Title: Endo-lysosomal versus plasma-membrane extracellular-vesicle fractions from Alzheimer's disease human brain [1-192 of 1536]

Brain extracellular vesicles from people with Alzheimer's disease were separated on a density gradient. Density fraction 4, enriched in endo-lysosomal proteins and thought to be mostly exosomes, is compared with fraction 1, the lightest, which is enriched in plasma-membrane proteins typical of microvesicles. Both fractions come from the same donors. This endo-lysosomal vesicle population is where tau filaments were found packaged.

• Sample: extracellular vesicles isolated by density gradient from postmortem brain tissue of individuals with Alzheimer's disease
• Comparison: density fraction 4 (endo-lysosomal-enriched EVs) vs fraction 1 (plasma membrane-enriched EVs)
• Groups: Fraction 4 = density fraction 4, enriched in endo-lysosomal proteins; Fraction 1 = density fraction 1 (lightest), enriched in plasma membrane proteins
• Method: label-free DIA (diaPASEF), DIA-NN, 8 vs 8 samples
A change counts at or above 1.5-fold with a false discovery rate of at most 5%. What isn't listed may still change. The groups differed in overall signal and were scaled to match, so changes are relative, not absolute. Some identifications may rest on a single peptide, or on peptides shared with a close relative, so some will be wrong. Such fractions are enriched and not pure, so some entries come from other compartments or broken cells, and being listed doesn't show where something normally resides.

Of 3950 proteins compared, 798 were higher and 738 lower in “Fraction 4” than in “Fraction 1”.

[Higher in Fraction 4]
MT-ND2 (NADH-ubiquinone oxidoreductase chain 2): 17×, 2/2 agree; PLBD1 (Phospholipase B-like 1): 15×, 4/4 agree; DGKQ (Diacylglycerol kinase theta): 14×, 2/2 agree; EPB41L5 (Band 4.1-like protein 5): 12×, 4/4 agree; PCDHGA12/PCDHGC3/PCDHGC5/… (Protocadherin gamma-A12): 11×, 2/2 agree; ROGDI (Protein rogdi homolog): 8.9×, 5/5 agree; SNTA1 (Alpha-1-syntrophin): 8.7×, 8/8 agree; DMD (Dystrophin): 8.1×, 5/5 agree; DNM2/DNM1/DNM3 (Dynamin-2): 7.1×, 8/8 agree; PHF24 (PHD finger protein 24): 6.8×, 7/7 agree; ARHGAP44 (Rho GTPase-activating protein 44): 6.8×, 4/4 agree; EPHX4 (Epoxide hydrolase 4): 6.7×, 3/3 agree; CAMKV (CaM kinase-like vesicle-associated protein): 6.6×, 8/8 agree; OGT (UDP-N-acetylglucosamine--peptide N-acetylglucosaminyltransferase 110 kDa subunit): 6.4×, 3/3 agree; TMEM167A (Protein kish-A): 6.4×, 7/7 agree; PIP5K1C (Phosphatidylinositol 4-phosphate 5-kinase type-1 gamma): 6.2×, 8/8 agree; ANK1/ANK2/ANK3 (Ankyrin-1): 6.2×, 7/7 agree; EVI2A (Protein EVI2A): 6.2×, 2/2 agree; ACOT8 (Acyl-coenzyme A thioesterase 8): 6.2×, 4/4 agree; PTRH2 (Peptidyl-tRNA hydrolase 2, mitochondrial): 6.1×, 4/4 agree; KIF21B/KIF21A (Kinesin-like protein KIF21B): 6.1×, 6/7 agree; GPR155 (Lysosomal cholesterol signaling protein): 6.1×, 4/4 agree; RHBDD2 (Rhomboid domain-containing protein 2): 6.1×, 8/8 agree; PLCD3 (1-phosphatidylinositol 4,5-bisphosphate phosphodiesterase delta-3): 6×, 7/7 agree.
CDK14/CDK16 (Cyclin-dependent kinase 14): 6×, 4/4 agree; COL1A1 (Collagen alpha-1(I) chain): 5.9×, 2/2 agree; GIT1 (ARF GTPase-activating protein GIT1): 5.8×, 5/5 agree; EMC10 (ER membrane protein complex subunit 10): 5.8×, 5/5 agree; ATL2 (Atlastin-2): 5.7×, 4/4 agree; STAT3 (Signal transducer and activator of transcription 3): 5.7×, 5/5 agree; P4HA1 (Prolyl 4-hydroxylase subunit alpha-1): 5.7×, 2/2 agree; ALDH3A1/ALDH3B1/ALDH3A2 (Aldehyde dehydrogenase, dimeric NADP-preferring): 5.6×, 6/6 agree; M6PR (Cation-dependent mannose-6-phosphate receptor): 5.5×, 7/7 agree; SEC23A (Protein transport protein Sec23A): 5.5×, 4/4 agree; RPS6KA3/RPS6KA2/RPS6KA1 (Ribosomal protein S6 kinase alpha-3): 5.5×, 5/6 agree; CAMK2B/CAMK2G/CAMK2D (Calcium/calmodulin-dependent protein kinase type II subunit beta): 5.5×, 8/8 agree; FIG4 (Polyphosphoinositide phosphatase): 5.4×, 2/2 agree; EMC2 (ER membrane protein complex subunit 2): 5.3×, 7/7 agree; PPP2R5D (Serine/threonine-protein phosphatase 2A 56 kDa regulatory subunit delta isoform): 5.2×, 5/5 agree; NMD3 (60S ribosomal export protein NMD3): 5.1×, 5/6 agree; DNM1 (Dynamin-1): 5.1×, 8/8 agree; NDUFC2 (NADH dehydrogenase [ubiquinone] 1 subunit C2): 5.1×, 7/7 agree; MIEN1 (Migration and invasion enhancer 1): 5.1×, 2/2 agree; TARDBP (TAR DNA-binding protein 43): 5.1×, 2/2 agree; HSPA12A (Heat shock 70 kDa protein 12A): 5×, 8/8 agree; BMP2K (BMP-2-inducible protein kinase): 4.9×, 2/2 agree; HECA (Headcase protein homolog): 4.9×, 2/2 agree; HSPB1 (Heat shock protein beta-1): 4.8×, 8/8 agree.
GTDC1 (tRNA-queuosine alpha-mannosyltransferase): 4.8×, 6/6 agree; SNX17 (Sorting nexin-17): 4.8×, 2/2 agree; PIN1 (Peptidyl-prolyl cis-trans isomerase NIMA-interacting 1): 4.7×, 7/7 agree; EIPR1 (EARP and GARP complex-interacting protein 1): 4.7×, 4/4 agree; GRIPAP1 (GRIP1-associated protein 1): 4.7×, 2/2 agree; TMEM231 (Transmembrane protein 231): 4.7×, 4/4 agree; VPS33A (Vacuolar protein sorting-associated protein 33A): 4.6×, 5/5 agree; KCNN3 (Small conductance calcium-activated potassium channel protein 3): 4.5×, 5/5 agree; TMEM35A (Novel acetylcholine receptor chaperone): 4.5×, 8/8 agree; PRKAB2 (5'-AMP-activated protein kinase subunit beta-2): 4.5×, 5/5 agree; VDAC3 (Non-selective voltage-gated ion channel VDAC3): 4.5×, 8/8 agree; FARP1 (FERM, ARHGEF and pleckstrin domain-containing protein 1): 4.5×, 8/8 agree; MPP2 (MAGUK p55 subfamily member 2): 4.5×, 6/6 agree; SEC22B (Vesicle-trafficking protein SEC22b): 4.4×, 7/7 agree; AK5 (Adenylate kinase isoenzyme 5): 4.4×, 5/6 agree; ELOVL4 (Very long chain fatty acid elongase 4): 4.4×, 2/2 agree; ARHGAP21 (Rho GTPase-activating protein 21): 4.4×, 2/2 agree; ELMO2 (Engulfment and cell motility protein 2): 4.4×, 4/4 agree; EPB41/EPB41L3 (Protein 4.1): 4.4×, 8/8 agree; STT3A (Dolichyl-diphosphooligosaccharide--protein glycosyltransferase subunit STT3A): 4.3×, 4/4 agree; PICK1 (PRKCA-binding protein): 4.3×, 5/5 agree; NSF (Vesicle-fusing ATPase): 4.3×, 8/8 agree; RALGAPB (Ral GTPase-activating protein subunit beta): 4.3×, 2/2 agree; SYT11 (Synaptotagmin-11): 4.3×, 8/8 agree.
AIDA (Axin interactor, dorsalization-associated protein): 4.2×, 5/6 agree; COASY (Bifunctional coenzyme A synthase): 4.2×, 7/7 agree; VTA1 (Vacuolar protein sorting-associated protein VTA1 homolog): 4.1×, 6/6 agree; MLC1 (Membrane protein MLC1): 4.1×, 8/8 agree; CYC1 (Cytochrome c1, heme protein, mitochondrial): 4.1×, 8/8 agree; TAPT1 (Transmembrane anterior posterior transformation protein 1 homolog): 4.1×, 2/2 agree; APOO (MICOS complex subunit MIC26): 4×, 2/2 agree; KIF2A (Kinesin-like protein KIF2A): 4×, 8/8 agree; ELAPOR2 (Endosome/lysosome-associated apoptosis and autophagy regulator family member 2): 4×, 2/2 agree; TCTN3 (Tectonic-3): 4×, 4/4 agree; DPY19L3 (Protein C-mannosyl-transferase DPY19L3): 4×, 2/2 agree; GYS1 (Glycogen [starch] synthase, muscle): 4×, 4/5 agree; ATAT1 (Alpha-tubulin N-acetyltransferase 1): 4×, 3/3 agree; MAST3 (Microtubule-associated serine/threonine-protein kinase 3): 3.9×, 7/7 agree; FBLN5 (Fibulin-5): 3.9×, 6/6 agree; MYO5B/MYO5A (Unconventional myosin-Vb): 3.9×, 8/8 agree; POR (NADPH--cytochrome P450 reductase): 3.9×, 4/4 agree; ARAP1 (Arf-GAP with Rho-GAP domain, ANK repeat and PH domain-containing protein 1): 3.9×, 4/4 agree; CARM1 (Histone-arginine methyltransferase CARM1): 3.9×, 2/2 agree; TSC1 (Hamartin): 3.9×, 2/2 agree; UQCR10 (Cytochrome b-c1 complex subunit 9): 3.9×, 8/8 agree; EFR3B (Protein EFR3 homolog B): 3.9×, 7/7 agree; SULT1A1 (Sulfotransferase 1A1): 3.9×, 4/4 agree; EPB41L1 (Band 4.1-like protein 1): 3.9×, 8/8 agree.

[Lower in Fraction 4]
NRN1 (Neuritin): 9.1×, 8/8 agree; CDH13 (Cadherin-13): 7.1×, 8/8 agree; DNASE1L1 (Deoxyribonuclease-1-like 1): 7.1×, 6/6 agree; MBP (Myelin basic protein): 6.9×, 8/8 agree; IGSF11 (Immunoglobulin superfamily member 11): 5.9×, 3/3 agree; PLLP (Plasmolipin): 5.8×, 7/7 agree; CACNA2D2 (Voltage-dependent calcium channel subunit alpha-2/delta-2): 5.6×, 8/8 agree; BCAS1 (Breast carcinoma-amplified sequence 1): 5.1×, 8/8 agree; CA4 (Carbonic anhydrase 4): 5×, 8/8 agree; KHDRBS1 (KH domain-containing, RNA-binding, signal transduction-associated protein 1): 4.9×, 7/7 agree; WIPF3 (WAS/WASL-interacting protein family member 3): 4.8×, 8/8 agree.
PCNP (PEST proteolytic signal-containing nuclear protein): 4.7×, 7/7 agree; GNG7 (Guanine nucleotide-binding protein G(I)/G(S)/G(O) subunit gamma-7): 4.6×, 7/8 agree; ADHFE1 (Hydroxyacid-oxoacid transhydrogenase, mitochondrial): 4.5×, 7/7 agree; KNG1 (Kininogen-1): 4.3×, 2/2 agree; ENPP6 (Glycerophosphocholine cholinephosphodiesterase ENPP6): 4.2×, 8/8 agree; GLRX (Glutaredoxin-1): 4.1×, 8/8 agree; IGLV3-9/IGLV3-21 (Immunoglobulin lambda variable 3-9): 4×, 7/7 agree; MELTF (Melanotransferrin): 4×, 8/8 agree; OPCML (Opioid-binding protein/cell adhesion molecule): 4×, 8/8 agree; DHX15 (ATP-dependent RNA helicase DHX15): 3.8×, 6/6 agree; GAP43 (Neuromodulin): 3.8×, 8/8 agree.
SNRPE (Small nuclear ribonucleoprotein E): 3.8×, 7/7 agree; THY1 (Thy-1 membrane glycoprotein): 3.7×, 8/8 agree; CD59 (CD59 glycoprotein): 3.7×, 8/8 agree; PPP1R14A (Protein phosphatase 1 regulatory subunit 14A): 3.6×, 7/7 agree; CSF1R (Macrophage colony-stimulating factor 1 receptor): 3.6×, 4/4 agree; CDC42SE2 (CDC42 small effector protein 2): 3.6×, 7/7 agree; CDH4 (Cadherin-4): 3.5×, 3/3 agree; CYB5R2 (NADH-cytochrome b5 reductase 2): 3.5×, 7/7 agree; NT5E (5'-nucleotidase): 3.5×, 8/8 agree; CNTFR (Ciliary neurotrophic factor receptor subunit alpha): 3.5×, 8/8 agree; HRG (Histidine-rich glycoprotein): 3.4×, 3/3 agree.
EDF1 (Endothelial differentiation-related factor 1): 3.4×, 7/7 agree; CACNA2D1 (Voltage-dependent calcium channel subunit alpha-2/delta-1): 3.4×, 8/8 agree; CRYGS (Gamma-crystallin S): 3.4×, 3/3 agree; PTMS (Parathymosin): 3.4×, 6/6 agree; AMER2 (APC membrane recruitment protein 2): 3.4×, 8/8 agree; MOG (Myelin-oligodendrocyte glycoprotein): 3.4×, 8/8 agree; PMP2 (Myelin P2 protein): 3.4×, 7/8 agree; CPNE8/CPNE9/CPNE5 (Copine-8): 3.3×, 8/8 agree; BASP1 (Brain acid soluble protein 1): 3.3×, 8/8 agree; FTH1 (Ferritin heavy chain): 3.3×, 8/8 agree; YBX1 (Y-box-binding protein 1): 3.3×, 5/6 agree.
HINT1 (Adenosine 5'-monophosphoramidase HINT1): 3.3×, 8/8 agree; LAMA5 (Laminin subunit alpha-5): 3.3×, 5/5 agree; LY6H (Lymphocyte antigen 6H): 3.2×, 8/8 agree; NRGN (Neurogranin): 3.2×, 8/8 agree; ACE (Angiotensin-converting enzyme): 3.2×, 6/6 agree; GNG3 (Guanine nucleotide-binding protein G(I)/G(S)/G(O) subunit gamma-3): 3.2×, 8/8 agree; PI16 (Peptidase inhibitor 16): 3.2×, 4/4 agree; PSMB7 (Proteasome subunit beta type-7): 3.1×, 8/8 agree; IAH1 (Isoamyl acetate-hydrolyzing esterase 1 homolog): 3.1×, 8/8 agree; RCC2 (Protein RCC2): 3.1×, 4/4 agree; MPZ (Myelin protein P0): 3.1×, 3/3 agree.
PTMA (Prothymosin alpha): 3.1×, 7/8 agree; NOTCH4 (Neurogenic locus notch homolog protein 4): 3.1×, 3/3 agree; FAHD2A (Oxaloacetate tautomerase FAHD2A, mitochondrial): 3.1×, 7/7 agree; KRAS (GTPase KRas): 3.1×, 8/8 agree; HBA1 (Hemoglobin subunit alpha): 3.1×, 8/8 agree; HBD/HBE1/HBB/… (Hemoglobin subunit delta): 3.1×, 8/8 agree; HBG1 (Hemoglobin subunit gamma-1): 3.1×, 7/7 agree; ORM2 (Alpha-1-acid glycoprotein 2): 3.1×, 4/4 agree; MIF (Macrophage migration inhibitory factor): 3×, 8/8 agree; DLGAP4 (Disks large-associated protein 4): 3×, 4/4 agree; HSPG2 (Basement membrane-specific heparan sulfate proteoglycan core protein): 3×, 7/7 agree.
HP (Haptoglobin): 3×, 8/8 agree; ANP32A (Acidic leucine-rich nuclear phosphoprotein 32 family member A): 3×, 8/8 agree; SNCG (Gamma-synuclein): 3×, 8/8 agree; CA1 (Carbonic anhydrase 1): 3×, 8/8 agree; C11orf54 (Ester hydrolase C11orf54): 3×, 8/8 agree; PVALB (Parvalbumin alpha): 3×, 5/5 agree; JMJD7 (Bifunctional peptidase and (3S)-lysyl hydroxylase JMJD7): 3×, 8/8 agree; WIPI2 (WD repeat domain phosphoinositide-interacting protein 2): 2.9×, 8/8 agree; INPP5A (Inositol polyphosphate-5-phosphatase A): 2.9×, 8/8 agree; SERPINA1 (Alpha-1-antitrypsin): 2.9×, 8/8 agree; ASPA (Aspartoacylase): 2.9×, 8/8 agree.
NECTIN1 (Nectin-1): 2.9×, 8/8 agree; LHFPL4 (LHFPL tetraspan subfamily member 4 protein): 2.9×, 4/5 agree; CTH (Cystathionine gamma-lyase): 2.9×, 5/5 agree; CPNE5 (Copine-5): 2.9×, 8/8 agree; CPM (Carboxypeptidase M): 2.8×, 7/8 agree; PBLD (Phenazine biosynthesis-like domain-containing protein): 2.8×, 8/8 agree; SF1 (Splicing factor 1): 2.8×, 4/5 agree; NTM (Neurotrimin): 2.8×, 8/8 agree; GC (Vitamin D-binding protein): 2.8×, 7/7 agree; MARCKS (Myristoylated alanine-rich C-kinase substrate): 2.8×, 8/8 agree; ORM1 (Alpha-1-acid glycoprotein 1): 2.8×, 8/8 agree.
CHKB (Choline/ethanolamine kinase): 2.8×, 6/7 agree; APOH (Beta-2-glycoprotein 1): 2.8×, 7/7 agree; GNPDA2 (Glucosamine-6-phosphate deaminase 2): 2.8×, 8/8 agree; CARMIL2 (Capping protein, Arp2/3 and myosin-I linker protein 2): 2.7×, 7/8 agree; ILF2 (Interleukin enhancer-binding factor 2): 2.7×, 7/7 agree; FTL (Ferritin light chain): 2.7×, 8/8 agree; RHOB (Rho-related GTP-binding protein RhoB): 2.7×, 8/8 agree; COL4A1/COL4A5 (Collagen alpha-1(IV) chain): 2.7×, 4/4 agree.

Lower in fraction 4 are GPI-anchored and lipid-raft proteins (neuritin, THY1, CD59, OPCML, LYNX1) and myelin components (MBP, plasmolipin, BCAS1). Higher are lysosomal and endosomal proteins such as PLBD1, GPR155, IGF2R and SLC9A6. Some mitochondrial proteins such as MT-ND2 are also higher in this fraction.